**Interferon-gamma for 48 hours versus untreated in human NCI-H1944 lung adenocarcinoma cells with control siRNA [1-263 of 1053]**

NCI-H1944 lung adenocarcinoma cells carrying a non-targeting control siRNA were exposed to 10 ng/ml interferon-gamma (IFN-γ) for 48 hours. They were compared with untreated cells harvested when IFN-γ was added. IFN-γ signals through JAK–STAT1 to induce interferon-stimulated genes, including the machinery that loads peptides onto MHC class I.

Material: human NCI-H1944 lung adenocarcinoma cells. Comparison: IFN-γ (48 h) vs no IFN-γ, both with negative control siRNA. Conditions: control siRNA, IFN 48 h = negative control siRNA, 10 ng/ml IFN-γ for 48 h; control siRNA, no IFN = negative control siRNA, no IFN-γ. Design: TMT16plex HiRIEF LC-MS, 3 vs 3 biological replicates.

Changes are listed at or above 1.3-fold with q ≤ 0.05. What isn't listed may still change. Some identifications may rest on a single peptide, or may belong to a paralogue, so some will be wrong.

Of 8939 proteins compared, 408 were higher and 645 lower in “control siRNA, IFN 48 h” than in “control siRNA, no IFN”.

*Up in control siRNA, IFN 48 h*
GBP5 (Guanylate-binding protein 5): 5.5x, 3/3 agree; ATF4 (Cyclic AMP-dependent transcription factor ATF-4): 5.3x, 3/3 agree; NEXN (Nexilin): 4.9x, 3/3 agree; CD74 (HLA class II histocompatibility antigen gamma chain): 4.3x, 3/3 agree; TAP1 (Antigen peptide transporter 1): 4.3x, 3/3 agree; MTTP (Microsomal triglyceride transfer protein large subunit): 4.2x, 3/3 agree; IDO1 (Indoleamine 2,3-dioxygenase 1): 4.2x, 3/3 agree; HLA-E (HLA class I histocompatibility antigen, alpha chain E): 4.2x, 3/3 agree; GBP1 (Guanylate-binding protein 1): 4x, 3/3 agree; GBP7 (Guanylate-binding protein 7): 3.9x, 3/3 agree.
MX2 (Interferon-induced GTP-binding protein Mx2): 3.8x, 3/3 agree; WARS1 (Tryptophan--tRNA ligase, cytoplasmic): 3.8x, 3/3 agree; UBE2L6 (Ubiquitin/ISG15-conjugating enzyme E2 L6): 3.7x, 3/3 agree; BCL2L14 (Apoptosis facilitator Bcl-2-like protein 14): 3.7x, 3/3 agree; HLA-F (HLA class I histocompatibility antigen, alpha chain F): 3.4x, 3/3 agree; UNC5B (Netrin receptor UNC5B): 3.4x, 3/3 agree; GBP2 (Guanylate-binding protein 2): 3.4x, 3/3 agree; CMPK2 (UMP-CMP kinase 2, mitochondrial): 3.2x, 3/3 agree; PSMB10 (Proteasome subunit beta type-10): 3.2x, 3/3 agree; CTSS (Cathepsin S): 3.1x, 3/3 agree.
TAP2 (Antigen peptide transporter 2): 3.1x, 3/3 agree; HLA-G (HLA class I histocompatibility antigen, alpha chain G): 3.1x, 3/3 agree; TXNIP (Thioredoxin-interacting protein): 3.1x, 3/3 agree; RND3 (Rho-related GTP-binding protein RhoE): 3.1x, 3/3 agree; KLK12 (Kallikrein-12): 3x, 3/3 agree; KCNJ2 (Inward rectifier potassium channel 2): 3x, 3/3 agree; ATF3 (Cyclic AMP-dependent transcription factor ATF-3): 2.9x, 3/3 agree; TRIM22 (E3 ubiquitin-protein ligase TRIM22): 2.8x, 3/3 agree; LGALS16 (Galectin-16): 2.7x, 3/3 agree; GBP4 (Guanylate-binding protein 4): 2.7x, 3/3 agree.
SESN2 (Sestrin-2): 2.7x, 3/3 agree; SLC2A3 (Solute carrier family 2, facilitated glucose transporter member 3): 2.7x, 3/3 agree; CD38 (ADP-ribosyl cyclase/cyclic ADP-ribose hydrolase 1): 2.6x, 3/3 agree; GSDMB (Gasdermin-B): 2.6x, 3/3 agree; SAMHD1 (Deoxynucleoside triphosphate triphosphohydrolase SAMHD1): 2.6x, 3/3 agree; CLIC2 (Chloride intracellular channel protein 2): 2.6x, 3/3 agree; CD274 (Programmed cell death 1 ligand 1): 2.5x, 3/3 agree; BTN3A3 (Butyrophilin subfamily 3 member A3): 2.5x, 3/3 agree; HLA-A (HLA class I histocompatibility antigen, A alpha chain): 2.5x, 3/3 agree; EPSTI1 (Epithelial-stromal interaction protein 1): 2.5x, 3/3 agree.
APOL3 (Apolipoprotein L3): 2.4x, 3/3 agree; APOL2 (Apolipoprotein L2): 2.4x, 3/3 agree; HAPLN3 (Hyaluronan and proteoglycan link protein 3): 2.4x, 3/3 agree; HLA-B (HLA class I histocompatibility antigen, B alpha chain): 2.4x, 3/3 agree; IRF1 (Interferon regulatory factor 1): 2.3x, 3/3 agree; LAP3 (Cytosol aminopeptidase): 2.3x, 3/3 agree; SLC6A15 (Sodium-dependent neutral amino acid transporter B(0)AT2): 2.3x, 3/3 agree; PIGR (Polymeric immunoglobulin receptor): 2.3x, 3/3 agree; HLA-C (HLA class I histocompatibility antigen, C alpha chain): 2.2x, 3/3 agree; BATF2 (Basic leucine zipper transcriptional factor ATF-like 2): 2.2x, 3/3 agree.
NEBL (Nebulette): 2.2x, 3/3 agree; PTP4A1 (Protein tyrosine phosphatase type IVA 1): 2.2x, 3/3 agree; OAS2 (2'-5'-oligoadenylate synthase 2): 2.2x, 3/3 agree; SLFN5 (Schlafen family member 5): 2.2x, 3/3 agree; GTPBP2 (GTP-binding protein 2): 2.2x, 3/3 agree; DERL1 (Derlin-1): 2.2x, 3/3 agree; VCAM1 (Vascular cell adhesion protein 1): 2.2x, 3/3 agree; RNF213 (E3 ubiquitin-protein ligase RNF213): 2.2x, 3/3 agree; PSTPIP2 (Proline-serine-threonine phosphatase-interacting protein 2): 2.1x, 3/3 agree; NLRC5 (Protein NLRC5): 2.1x, 3/3 agree.
TSPAN6 (Tetraspanin-6): 2.1x, 3/3 agree; CASP1 (Caspase-1): 2.1x, 3/3 agree; PSMB9 (Proteasome subunit beta type-9): 2.1x, 3/3 agree; SERPING1 (Plasma protease C1 inhibitor): 2.1x, 3/3 agree; MBD3L1 (Methyl-CpG-binding domain protein 3-like 1): 2.1x, 3/3 agree; APOL6 (Apolipoprotein L6): 2.1x, 3/3 agree; GIMAP2 (GTPase IMAP family member 2): 2.1x, 3/3 agree; STAT2 (Signal transducer and activator of transcription 2): 2.1x, 3/3 agree; PML (Protein PML): 2.1x, 3/3 agree; DPYD (Dihydropyrimidine dehydrogenase [NADP(+)]): 2.1x, 3/3 agree.
ABCA5 (Cholesterol transporter ABCA5): 2.1x, 3/3 agree; H1-0 (Histone H1.0): 2.1x, 3/3 agree; LAMP3 (Lysosome-associated membrane glycoprotein 3): 2.1x, 3/3 agree; B2M (Beta-2-microglobulin): 2x, 3/3 agree; CXCL10 (C-X-C motif chemokine 10): 2x, 3/3 agree; SHANK1 (SH3 and multiple ankyrin repeat domains protein 1): 2x, 3/3 agree; IFI16 (Gamma-interferon-inducible protein 16): 2x, 3/3 agree; BTN3A2 (Butyrophilin subfamily 3 member A2): 2x, 3/3 agree; TRAFD1 (TRAF-type zinc finger domain-containing protein 1): 2x, 3/3 agree; C15orf48 (chromosome 15 open reading frame 48): 2x, 3/3 agree.
SLC15A3 (Solute carrier family 15 member 3): 2x, 3/3 agree; RIOK3 (Serine/threonine-protein kinase RIO3): 2x, 3/3 agree; PSMB8 (Proteasome subunit beta type-8): 2x, 3/3 agree; LRRK2 (Leucine-rich repeat serine/threonine-protein kinase 2): 2x, 3/3 agree; ICAM1 (Intercellular adhesion molecule 1): 2x, 3/3 agree; SLC38A1 (Sodium-coupled neutral amino acid symporter 1): 2x, 3/3 agree; IFI44L (Interferon-induced protein 44-like): 2x, 3/3 agree; ISG20 (Interferon-stimulated gene 20 kDa protein): 2x, 3/3 agree; TRIM40 (E3 ubiquitin ligase TRIM40): 2x, 3/3 agree; MSX2 (Homeobox protein MSX-2): 2x, 3/3 agree.
SAMD9L (Sterile alpha motif domain-containing protein 9-like): 2x, 3/3 agree; SP110 (Sp110 nuclear body protein): 2x, 3/3 agree; OGFR (Opioid growth factor receptor): 2x, 3/3 agree; ANGPTL1 (Angiopoietin-related protein 1): 2x, 3/3 agree; MITD1 (MIT domain-containing protein 1): 2x, 3/3 agree; CEMIP (Cell migration-inducing and hyaluronan-binding protein): 1.9x, 3/3 agree; CCDC71L (Coiled-coil domain-containing protein 71L): 1.9x, 3/3 agree; STX11 (Syntaxin-11): 1.9x, 3/3 agree; THEMIS2 (Protein THEMIS2): 1.9x, 3/3 agree; TAPBPL (Tapasin-related protein): 1.9x, 3/3 agree.
TLR3 (Toll-like receptor 3): 1.9x, 3/3 agree; XAF1 (XIAP-associated factor 1): 1.9x, 3/3 agree; IFI44 (Interferon-induced protein 44): 1.8x, 3/3 agree; ACY3 (N-acyl-aromatic-L-amino acid amidohydrolase (carboxylate-forming)): 1.8x, 3/3 agree; RSAD2 (S-adenosylmethionine-dependent nucleotide dehydratase RSAD2): 1.8x, 3/3 agree; PRNP (prion protein): 1.8x, 3/3 agree; UBA7 (Ubiquitin-like modifier-activating enzyme 7): 1.8x, 3/3 agree; GABARAPL1 (Gamma-aminobutyric acid receptor-associated protein-like 1): 1.8x, 3/3 agree; UBD (Ubiquitin D): 1.8x, 3/3 agree; RIGI (Antiviral innate immune response receptor RIG-I): 1.8x, 3/3 agree.
H1-10 (Histone H1.10): 1.8x, 3/3 agree; ZFAND2A (AN1-type zinc finger protein 2A): 1.8x, 3/3 agree; LARP6 (La-related protein 6): 1.8x, 3/3 agree; NUB1 (NEDD8 ultimate buster 1): 1.8x, 3/3 agree; SDS (L-serine dehydratase/L-threonine deaminase): 1.8x, 3/3 agree; RBCK1 (RanBP-type and C3HC4-type zinc finger-containing protein 1): 1.8x, 3/3 agree; PSME1 (Proteasome activator complex subunit 1): 1.7x, 3/3 agree; RAB3IL1 (Guanine nucleotide exchange factor for Rab-3A): 1.7x, 3/3 agree; PSME2 (Proteasome activator complex subunit 2): 1.7x, 3/3 agree; FOXO3 (Forkhead box protein O3): 1.7x, 3/3 agree.
CHRD (Chordin): 1.7x, 3/3 agree; GRAMD1B (Protein Aster-B): 1.7x, 3/3 agree; WDR45 (WD repeat domain phosphoinositide-interacting protein 4): 1.7x, 3/3 agree; IFIT3 (Interferon-induced protein with tetratricopeptide repeats 3): 1.7x, 3/3 agree; RBP1 (Retinol-binding protein 1): 1.7x, 3/3 agree; P2RX4 (P2X purinoceptor 4): 1.7x, 3/3 agree; MX1 (Interferon-induced GTP-binding protein Mx1): 1.7x, 3/3 agree; DPP4 (Dipeptidyl peptidase 4): 1.7x, 3/3 agree; TBX15 (T-box transcription factor TBX15): 1.7x, 3/3 agree; CASP7 (Caspase-7): 1.7x, 3/3 agree.
TUBE1 (Tubulin epsilon chain): 1.7x, 3/3 agree; SCN1A (Sodium channel protein type 1 subunit alpha): 1.7x, 3/3 agree.

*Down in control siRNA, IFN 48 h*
ODC1 (Ornithine decarboxylase): 4.4x, 3/3 agree; LRG1 (Leucine-rich alpha-2-glycoprotein): 3.8x, 3/3 agree; LBP (Lipopolysaccharide-binding protein): 3.7x, 3/3 agree; VWA1 (von Willebrand factor A domain-containing protein 1): 3.6x, 3/3 agree; ZFAND5 (AN1-type zinc finger protein 5): 3.5x, 3/3 agree; SCEL (Sciellin): 3.1x, 3/3 agree; GJB1 (Gap junction beta-1 protein): 3x, 3/3 agree; FGFR1 (Fibroblast growth factor receptor 1): 2.8x, 3/3 agree; FADS2 (Acyl-CoA 6-desaturase): 2.8x, 3/3 agree; PDZK1IP1 (PDZK1-interacting protein 1): 2.8x, 3/3 agree; RHOA (Transforming protein RhoA): 2.7x, 3/3 agree; UBE2C (Ubiquitin-conjugating enzyme E2 C): 2.7x, 3/3 agree; UBE2T (Ubiquitin-conjugating enzyme E2 T): 2.6x, 3/3 agree; FGFBP1 (Fibroblast growth factor-binding protein 1): 2.6x, 3/3 agree; RFFL (E3 ubiquitin-protein ligase rififylin): 2.6x, 3/3 agree; TNS2 (Tensin-2): 2.6x, 3/3 agree; OAT (Ornithine aminotransferase, mitochondrial): 2.5x, 3/3 agree; ALKBH7 (Alpha-ketoglutarate-dependent dioxygenase alkB homolog 7, mitochondrial): 2.5x, 3/3 agree; FBXO5 (F-box only protein 5): 2.4x, 3/3 agree; SKP2 (S-phase kinase-associated protein 2): 2.4x, 3/3 agree; VGLL3 (Transcription cofactor vestigial-like protein 3): 2.4x, 3/3 agree; TCF3 (Transcription factor E2-alpha): 2.3x, 3/3 agree; C4orf46 (Renal cancer differentiation gene 1 protein): 2.3x, 3/3 agree; PRELID1 (PRELI domain-containing protein 1, mitochondrial): 2.3x, 3/3 agree; CDC20 (Cell division cycle protein 20 homolog): 2.3x, 3/3 agree; RIPOR3 (RIPOR family member 3): 2.2x, 3/3 agree; TCF7 (Transcription factor 7): 2.2x, 3/3 agree.
CHST15 (Carbohydrate sulfotransferase 15): 2.2x, 3/3 agree; SARDH (Sarcosine dehydrogenase, mitochondrial): 2.2x, 3/3 agree; ADGRG6 (Adhesion G-protein coupled receptor G6): 2.2x, 3/3 agree; UGT3A1 (UDP-glucuronosyltransferase 3A1): 2.2x, 3/3 agree; TMA7 (Translation machinery-associated protein 7): 2.2x, 3/3 agree; ADAM12 (Disintegrin and metalloproteinase domain-containing protein 12): 2.1x, 3/3 agree; DDR1 (Epithelial discoidin domain-containing receptor 1): 2.1x, 3/3 agree; EYA4 (Protein phosphatase EYA4): 2.1x, 3/3 agree; GAL3ST1 (Galactosylceramide sulfotransferase): 2.1x, 3/3 agree; MAGED1 (Melanoma-associated antigen D1): 2.1x, 3/3 agree; CDCA7 (Cell division cycle-associated protein 7): 2.1x, 3/3 agree; HMOX1 (Heme oxygenase 1): 2.1x, 3/3 agree; DCDC2 (Doublecortin domain-containing protein 2): 2.1x, 3/3 agree; CCL5 (C-C motif chemokine 5): 2.1x, 3/3 agree; CLRN3 (Clarin-3): 2x, 3/3 agree; RRM1 (Ribonucleoside-diphosphate reductase large subunit): 2x, 3/3 agree; DUSP16 (Dual specificity protein phosphatase 16): 2x, 3/3 agree; SDC1 (Syndecan-1): 2x, 3/3 agree; BBLN (Bublin coiled-coil protein): 2x, 3/3 agree; F2RL1 (Proteinase-activated receptor 2): 2x, 3/3 agree; CCDC14 (Coiled-coil domain-containing protein 14): 2x, 3/3 agree; PAQR7 (Membrane progestin receptor alpha): 2x, 3/3 agree; FAM111B (Serine protease FAM111B): 2x, 3/3 agree; TYMS (Thymidylate synthase): 2x, 3/3 agree; EHD2 (EH domain-containing protein 2): 2x, 3/3 agree; TLE1 (Transducin-like enhancer protein 1): 2x, 3/3 agree; HERPUD1 (Homocysteine-responsive endoplasmic reticulum-resident ubiquitin-like domain member 1 protein): 2x, 3/3 agree.
CYREN (Cell cycle regulator of non-homologous end joining): 2x, 3/3 agree; USP1 (Ubiquitin carboxyl-terminal hydrolase 1): 2x, 3/3 agree; MMP15 (Matrix metalloproteinase-15): 2x, 3/3 agree; CCDC87 (Coiled-coil domain-containing protein 87): 2x, 3/3 agree; NPDC1 (Neural proliferation differentiation and control protein 1): 1.9x, 3/3 agree; ZNF124 (Zinc finger protein 124): 1.9x, 3/3 agree; ANTKMT (Adenine nucleotide translocase lysine N-methyltransferase): 1.9x, 3/3 agree; S100A4 (Protein S100-A4): 1.9x, 3/3 agree; HNF1B (Hepatocyte nuclear factor 1-beta): 1.9x, 3/3 agree; ANO3 (Anoctamin-3): 1.9x, 3/3 agree; SHROOM3 (Protein Shroom3): 1.9x, 3/3 agree; HYAL1 (Hyaluronidase-1): 1.9x, 3/3 agree; FSTL1 (Follistatin-related protein 1): 1.9x, 3/3 agree; HIVEP3 (Transcription factor HIVEP3): 1.9x, 3/3 agree; FGL1 (Fibrinogen-like protein 1): 1.9x, 3/3 agree; ALAS1 (5-aminolevulinate synthase, non-specific, mitochondrial): 1.9x, 3/3 agree; FXYD2 (Sodium/potassium-transporting ATPase subunit gamma): 1.9x, 3/3 agree; SMTN (Smoothelin): 1.9x, 3/3 agree; PCDHB12 (Protocadherin beta-12): 1.9x, 3/3 agree; GMNN (Geminin): 1.8x, 3/3 agree; CDK4 (Cyclin-dependent kinase 4): 1.8x, 3/3 agree; FBXO17 (F-box only protein 17): 1.8x, 3/3 agree; TTLL4 (Tubulin monoglutamylase TTLL4): 1.8x, 3/3 agree; FOXP4 (Forkhead box protein P4): 1.8x, 3/3 agree; ZWINT (Outer kinetochore KNL1 complex subunit ZWINT): 1.8x, 3/3 agree; PRSS23 (Serine protease 23): 1.8x, 3/3 agree; DISP3 (Protein dispatched homolog 3): 1.8x, 3/3 agree.
FMN2 (Formin-2): 1.8x, 3/3 agree; SMIM26 (Small integral membrane protein 26): 1.8x, 3/3 agree; CC2D2A (Coiled-coil and C2 domain-containing protein 2A): 1.8x, 3/3 agree; NOL4L (Nucleolar protein 4-like): 1.8x, 3/3 agree; TC2N (Tandem C2 domains nuclear protein): 1.8x, 3/3 agree; ARHGAP11A (Rho GTPase-activating protein 11A): 1.8x, 3/3 agree; IGLL1 (Immunoglobulin lambda-like polypeptide 1): 1.8x, 3/3 agree; SDCBP2 (Syntenin-2): 1.8x, 3/3 agree; ANKRD52 (Serine/threonine-protein phosphatase 6 regulatory ankyrin repeat subunit C): 1.8x, 3/3 agree; CHI3L2 (Chitinase-3-like protein 2): 1.8x, 3/3 agree; ITK (Tyrosine-protein kinase ITK/TSK): 1.8x, 3/3 agree; SIVA1 (Apoptosis regulatory protein Siva): 1.8x, 3/3 agree; TCN2 (Transcobalamin-2): 1.8x, 3/3 agree; INAVA (Innate immunity activator protein): 1.8x, 3/3 agree; VMA21 (Vacuolar ATPase assembly integral membrane protein VMA21): 1.8x, 3/3 agree; CHEK1 (Serine/threonine-protein kinase Chk1): 1.8x, 3/3 agree; TIMP3 (Metalloproteinase inhibitor 3): 1.8x, 3/3 agree; CKS2 (Cyclin-dependent kinases regulatory subunit 2): 1.8x, 3/3 agree; SGK2 (Serine/threonine-protein kinase Sgk2): 1.8x, 3/3 agree; ARL4C (ADP-ribosylation factor-like protein 4C): 1.8x, 3/3 agree; TMC6 (Transmembrane channel-like protein 6): 1.8x, 3/3 agree; FPGS (Folylpolyglutamate synthase, mitochondrial): 1.8x, 3/3 agree; CDCA3 (Cell division cycle-associated protein 3): 1.8x, 3/3 agree; AGT (Angiotensinogen): 1.8x, 3/3 agree; GALNT13 (Polypeptide N-acetylgalactosaminyltransferase 13): 1.7x, 3/3 agree; ANLN (Anillin): 1.7x, 3/3 agree; RPUSD4 (Pseudouridylate synthase RPUSD4, mitochondrial): 1.7x, 3/3 agree.
MAGEA12 (Melanoma-associated antigen 12): 1.7x, 3/3 agree; KLHL22 (Kelch-like protein 22): 1.7x, 3/3 agree; NR1H4 (Bile acid receptor): 1.7x, 3/3 agree; CDK18 (Cyclin-dependent kinase 18): 1.7x, 3/3 agree; HAVCR1 (Hepatitis A virus cellular receptor 1): 1.7x, 3/3 agree; HMGCS1 (Hydroxymethylglutaryl-CoA synthase, cytoplasmic): 1.7x, 3/3 agree; CEBPZOS (Protein CEBPZOS): 1.7x, 3/3 agree; CLSPN (Claspin): 1.7x, 3/3 agree; F3 (Tissue factor): 1.7x, 3/3 agree; MFSD1 (Lysosomal dipeptide transporter MFSD1): 1.7x, 3/3 agree; HELLS (Lymphoid-specific helicase): 1.7x, 3/3 agree; DONSON (Protein downstream neighbor of Son): 1.7x, 3/3 agree; MFSD5 (Molybdate-anion transporter): 1.7x, 3/3 agree; BTG3 (Protein BTG3): 1.7x, 3/3 agree; C4orf3 (chromosome 4 open reading frame 3): 1.7x, 3/3 agree; IGFALS (Insulin-like growth factor-binding protein complex acid labile subunit): 1.7x, 3/3 agree; NEIL3 (Endonuclease 8-like 3): 1.7x, 3/3 agree; EXO1 (Exonuclease 1): 1.7x, 3/3 agree; MLPH (Melanophilin): 1.7x, 3/3 agree; ZNF395 (Zinc finger protein 395): 1.7x, 3/3 agree; CFAP298 (Cilia- and flagella-associated protein 298): 1.7x, 3/3 agree; ETNK1 (Ethanolamine kinase 1): 1.7x, 3/3 agree; STXBP4 (Syntaxin-binding protein 4): 1.7x, 3/3 agree.

The antigen-presentation pathway rises as a unit: TAP1, TAP2, the immunoproteasome subunit PSMB10, HLA-E, HLA-F and HLA-G. Decreases include cell-cycle proteins such as UBE2C, CDC20, SKP2 and FBXO5. The treated cells spent two more days in culture than the untreated ones, so some of the proliferation decrease may come from culture density as well as IFN-γ.